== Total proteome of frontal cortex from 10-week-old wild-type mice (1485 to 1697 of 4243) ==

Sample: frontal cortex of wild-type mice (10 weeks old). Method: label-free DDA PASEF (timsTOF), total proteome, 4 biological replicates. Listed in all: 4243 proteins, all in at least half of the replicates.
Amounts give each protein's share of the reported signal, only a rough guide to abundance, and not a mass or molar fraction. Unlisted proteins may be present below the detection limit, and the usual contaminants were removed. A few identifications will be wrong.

Symbol	Accession	Abundance (ppm)
Ppif	Q99KR7	88
Tpbg	Q9Z0L0	88
Vac14	Q80WQ2	88
Acadsb	Q9DBL1	88
Rgs6	Q9Z2H2	88
Tom1	O88746	88
Ndel1	Q9ERR1	88
Cul5	Q9D5V5	88
Dync1i2	O88487	88
Capza1	P47753	88
Dnah17	Q69Z23	88
Ahcyl2	Q68FL4	88
Tpp1	O89023	88
Vat1l	Q80TB8	88
Ap1m1	P35585	87
Dek	Q7TNV0	87
Rprd1b	Q9CSU0	87
Mtdh	Q80WJ7	87
Sarm1	Q6PDS3	87
Bcr	Q6PAJ1	87
Psmb4	P99026	87
Dctn3	Q9Z0Y1	87
Nrxn1	Q9CS84	87
Sms	P97355	87
Nid1	P10493	87
Clip1	Q922J3	87
Por	P37040	87
Atad3a	Q925I1	86
Agrn	A2ASQ1	86
Cnpy2	Q9QXT0	86
Tbca	P48428	86
Cacna1e	Q61290	85
Capn2	O08529	85
Epdr1	Q99M71	85
Slc25a46	Q9CQS4	85
Lamtor1	Q9CQ22	85
Mtch2	Q791V5	85
Pfdn5	Q9WU28	85
Serpina1c	Q00896	85
Macroh2a2	Q8CCK0	85
Ass1	P16460	85
Capns1	O88456	85
Pi4ka	E9Q3L2	85
Aplp1	Q03157	85
Nlrp1b	A1Z198	85
Usp9x	P70398	85
Timm50	Q9D880	85
Prkar1b	P12849	84
Gmps	Q3THK7	84
Uba5	Q8VE47	84
Relch	Q148V7	84
Mtap	Q9CQ65	84
Hdgfl3	Q9JMG7	84
Chordc1	Q9D1P4	84
Czib	Q8BHG2	84
Atp13a1	Q9EPE9	84
Slc7a5	Q9Z127	84
Oxsr1	Q6P9R2	83
Actr3b	Q641P0	83
Dlgap3	Q6PFD5	83
Mocs3	A2BDX3	83
Xpnpep1	Q6P1B1	83
Fdps	Q920E5	83
Acyp2	P56375	83
Smap2	Q7TN29	83
Alg2	Q9DBE8	83
Nf1	Q04690	83
Pde10a	Q8CA95	83
Fsd1	Q7TPM6	83
Pdk3	Q922H2	83
Snx3	O70492	83
Gpc1	Q9QZF2	82
Acaca	Q5SWU9	82
Stat1	P42225	82
Chp1	P61022	82
Hnrnpul2	Q00PI9	82
Camk1d	Q8BW96	82
Snrpd2	P62317	82
Kif3b	Q61771	82
Stx5	Q8K1E0	82
Ssb	P32067	82
Rabl6	Q5U3K5	82
Pcyox1	Q9CQF9	82
Ulk2	Q9QY01	82
Clybl	Q8R4N0	81
Rpn2	Q9DBG6	81
Src	P05480	81
Gaa	P70699	81
Erp44	Q9D1Q6	81
Sugt1	Q9CX34	81
Clcn3	P51791	80
Fahd1	Q8R0F8	80
Lgalsl	Q8VED9	80
Dlgap4	B1AZP2	80
Scrn3	Q3TMH2	80
Mrps5	Q99N87	80
Clstn1	Q9EPL2	80
Pip4k2c	Q91XU3	80
Irgq	Q8VIM9	80
Psmd12	Q9D8W5	80
Ptprd	Q64487	79
Wdr47	Q8CGF6	79
Tenm4	Q3UHK6	79
Epb41	P48193	79
Clic4	Q9QYB1	79
Ilf3	Q9Z1X4	79
Timm29	Q8BGX2	79
Atl1	Q8BH66	79
Cacna1b	O55017	79
Ccar2	Q8VDP4	79
Gpx4	O70325	79
Tmem132a	Q922P8	79
Atp5f1e	P56382	79
Nek7	Q9ES74	79
Arpp21	Q9DCB4	79
Il1rap	Q61730	78
Crkl	P47941	78
Uqcr10	Q8R1I1	78
Ajm1	A2AJA9	78
Pycr3	Q9DCC4	78
Mgat4b	Q812F8	78
Olfm1	O88998	78
Tmem30a	Q8VEK0	78
Pde1a	Q61481	78
Cmpk2	Q3U5Q7	78
Itsn1	Q9Z0R4	78
Stk32c	Q8QZV4	78
Nmral1	Q8K2T1	78
Srgap3	Q812A2	77
Fam98b	Q80VD1	77
Wdr13	Q91V09	77
Pnp	P23492	77
Eps15	P42567	77
Mpp3	O88910	77
Sult4a1	P63046	77
Plaa	P27612	77
Kng1	O08677	77
Pzp	Q61838	77
CA198	Q8C3W1	77
Plin3	Q9DBG5	76
Syt2	P46097	76
Ccny	Q8BGU5	76
Nme2	Q01768	76
Ephx2	P34914	76
Ampd2	Q9DBT5	76
Nif3l1	Q9EQ80	76
Pck2	Q8BH04	76
Adh5	P28474	76
Ppm1h	Q3UYC0	76
Sgtb	Q8VD33	76
Ddc	O88533	76
Dcps	Q9DAR7	76
Smarce1	O54941	76
Coq9	Q8K1Z0	76
Gak	Q99KY4	76
Gng4	P50153	76
Itch	Q8C863	76
Pitrm1	Q8K411	76
Crebbp	P45481	76
Slc1a4	O35874	76
Gstm7	Q80W21	76
Khdrbs3	Q9R226	75
Acan	Q61282	75
Ptpn5	P54830	75
Lin7b	O88951	75
Osbpl3	Q9DBS9	75
Sumo1	P63166	75
Rbm3	O89086	75
Asap1	Q9QWY8	75
Mpst	Q99J99	75
Ipo5	Q8BKC5	75
Adcy1	O88444	75
Ccdc136	Q3TVA9	75
Rab11fip5	Q8R361	74
Mpi	Q924M7	74
Nectin1	Q9JKF6	74
Ubxn1	Q922Y1	74
Elmo1	Q8BPU7	74
Alyref	O08583	74
Cpne4	Q8BLR2	74
Ttr	P07309	74
Ndufaf2	Q59J78	74
Mccc1	Q99MR8	74
Krt8	P11679	74
Eif5	P59325	74
Pacsin3	Q99JB8	74
Skt	A2AQ25	74
Tjp1	P39447	74
Rb1cc1	Q9ESK9	74
Mdp1	Q9D967	74
Kcnj4	P52189	73
Exoc8	Q6PGF7	73
Lsm8	Q6ZWM4	73
Wbp2	P97765	73
Kcnq5	Q9JK45	73
M6pr	P24668	73
Rbm39	Q8VH51	73
Cacnb1	Q8R3Z5	73
Upf1	Q9EPU0	73
Ptprn	Q60673	73
Dcaf7	P61963	73
Arpin	Q9D0A3	73
Dennd5b	A2RSQ0	73
Elmo2	Q8BHL5	73
Camk4	P08414	73
Hapln2	Q9ESM3	73
Mapk8ip3	Q9ESN9	73
Slc9a1	Q61165	72
Mmut	P16332	72
Gnl1	P36916	72
H2bc26	Q8CGP0	72
Cacybp	Q9CXW3	72
Pgrmc2	Q80UU9	72